== Mus musculus Itfg2 KICSTOR complex protein ITFG2 ==

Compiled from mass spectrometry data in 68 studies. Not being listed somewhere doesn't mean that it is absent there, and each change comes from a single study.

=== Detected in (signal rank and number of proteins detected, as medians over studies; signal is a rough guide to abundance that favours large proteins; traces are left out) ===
• kidney; #3500 of 8600 (2 studies, 3200 to 3800)
• midbrain; #2700 of 5100 (1 study)
• heart; #3000 of 5900 (2 studies, 2100 to 3900)
• B cells; #3400 of 7500 (1 study)
• MH22a cells; #3500 of 6300 (1 study)
• retina; #3800 of 7300 (3 studies, 3100 to 5300)
• striatum; #3800 of 7000 (2 studies, 2400 to 5100)
• hippocampus; #4200 of 8400 (1 study)
• Th2 cells; #3900 of 7100 (1 study)
• activated splenocytes; #3400 of 5000 (1 study)
• spinal cord stem cell cultures; #4200 of 7700 (1 study)
• liver; #4100 of 7200 (12 studies, middle half 3000 to 4800)
• neuroblastoma tumor; #4500 of 8200 (2 studies, 3300 to 5600)
• embryonic fibroblasts; #4600 of 8800 (3 studies, 3900 to 4700)
• cerebral cortex; #4400 of 7700 (2 studies, 4100 to 4800)
• subcutaneous adipose tissue; #4900 of 8700 (1 study)
• RAW264.7 cells; #4200 of 6200 (1 study)
• embryonic stem cells; #4500 of 7200 (2 studies, 4100 to 4900)
• kidney tubules; #4400 of 6600 (1 study)
• B16-F10 cells; #4700 of 7400 (1 study)
• CD4+ T cells; #4800 of 7500 (2 studies, 4700 to 4800)
• cardiac outflow tract; #4400 of 6200 (1 study)
• ovary; #5000 of 7900 (1 study)
• visceral adipose tissue; #5200 of 8700 (1 study)
• brain; #4700 of 6900 (7 studies, 3400 to 6400)
• brown adipose tissue; #5100 of 7900 (1 study)
• thalamus; #5400 of 8800 (1 study)
• ML-1 cells; #4900 of 7100 (1 study)
• CD8+ T cells; #5200 of 7900 (1 study)
• spinal cord macrophages; #5500 of 8400 (1 study)
• pancreas; #5300 of 7900 (1 study)
• thoracic aorta; #5500 of 7900 (1 study)
• primary neurons; #6000 of 9200 (1 study)
• glomeruli; #6800 of 9700 (1 study)

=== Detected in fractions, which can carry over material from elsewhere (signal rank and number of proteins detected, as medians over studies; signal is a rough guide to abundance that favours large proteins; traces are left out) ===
• 8661 pancreatic cancer cells, culture medium; #710 of 2600 (1 study)

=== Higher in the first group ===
• anti-IgM + anti-CD40 + IL-4 (40 h) vs naive, in B cells purified from lymph nodes of adult C57BL/6 mice: 1.7-fold (n=3)
• anti-IgM + IL-4 (40 h) vs naive, in B cells purified from lymph nodes of adult C57BL/6 mice: 1.6-fold (n=3)
• CD3/CD28 stimulation for 48 h vs not stimulated, Foxk1 knockout, in CD8+ T cells from wild-type mice: 1.6-fold (n=4)
• 72 h of epiblast-like cell induction vs untreated, in mouse embryonic stem cells (E14TG2a) differentiated towards epiblast-like cells: 1.6-fold (n=4)

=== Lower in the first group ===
• quizartinib (24 h) vs untreated, in mouse Ba/F3 cells expressing FLT3-ITD with the insertion in the tyrosine kinase domain: 1.9-fold (n=4)
• CYLD-deficient vs wild-type, day 3 of reprogramming, in mouse embryonic fibroblasts and early iPSC colonies during reprogramming with Yamanaka factors: 2.2-fold (n=3)
• CYLD-deficient vs wild-type, day 4 of reprogramming, in mouse embryonic fibroblasts and early iPSC colonies during reprogramming with Yamanaka factors: 2.8-fold (n=3)
• CMTR1 conditional knockout (Emx1-Cre) vs wild type, in hippocampus of 10-week-old male mice: 1.3-fold (n=4)
• 24 h 2D culture of primary hepatocytes vs whole liver, in primary hepatocytes isolated from liver of adult male C57BL/6NTac mice and 2D-cultured vs liver of adult male C57BL/6NTac mice: quantified only in Liver (n=8)

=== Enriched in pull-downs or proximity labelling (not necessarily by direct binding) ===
• LysoTag lysosome IP vs mock IP, VPS35 D620N, in anti-HA pull-downs from immortalized mouse embryonic fibroblasts: quantified only in D620N lysosome IP (n=6)

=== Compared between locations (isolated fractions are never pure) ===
• liver vs brain, in Mus musculus: 1.5-fold higher (n=2)

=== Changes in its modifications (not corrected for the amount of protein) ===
• S104 phosphorylation (Q91WI7): EPO vs untreated, wild-type JAK2, in mouse Ba/F3 pro-B cells expressing JAK2: 3.6-fold higher (n=4)
• S104 phosphorylation (Q91WI7): ruxolitinib and EPO vs EPO alone, wild-type JAK2, in mouse Ba/F3 pro-B cells expressing JAK2: 3.6-fold lower (n=4)
• S104 phosphorylation (Q91WI7): human ULK1 re-expression vs vector control, both starved in HBSS, in ULK1/ULK2 double knockout mouse embryonic fibroblasts: 6.3-fold higher (n=5)
• S219 phosphorylation (Q91WI7): dexamethasone vs untreated, both insulin-stimulated, in mouse 3T3-L1 adipocytes differentiated in culture: 1.7-fold lower (n=4)
• S219 phosphorylation (Q91WI7): dexamethasone vs untreated, both unstimulated, in mouse 3T3-L1 adipocytes differentiated in culture: 1.8-fold lower (n=4)